## Nucleolar pre-ribosomal-associated protein 1 (URB1) in Bos taurus [F1MZA7]

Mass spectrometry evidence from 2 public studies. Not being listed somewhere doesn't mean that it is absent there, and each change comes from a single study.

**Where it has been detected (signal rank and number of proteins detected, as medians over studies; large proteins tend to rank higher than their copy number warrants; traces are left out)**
- MDBK cells (Bos taurus with Caprine alphaherpesvirus 1)  rank 1400 of 3100 (1 study)
- MDBK cells  rank 1500 of 3100 (1 study)
- granulosa cells  rank 2800 of 4100 (1 study)